# Oryza sativa CESA1 – Probable cellulose synthase A catalytic subunit 1 [UDP-forming]

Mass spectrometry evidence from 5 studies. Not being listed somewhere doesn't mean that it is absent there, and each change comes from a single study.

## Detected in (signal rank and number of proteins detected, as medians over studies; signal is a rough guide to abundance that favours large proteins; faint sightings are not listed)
- shoot	no. 1300 of 4300 (1 study)
- shoot (Oryza sativa with Rhizoctonia solani)	no. 1500 of 4300 (1 study)
- leaf	no. 2300 of 6800 (4 studies, 630 to 4200)
- seed	no. 2400 of 6000 (1 study)

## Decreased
- leaves of two-week-old hydroponically grown rice plants; 150 mM NaCl (12 h) vs untreated: 3.7× (n=3)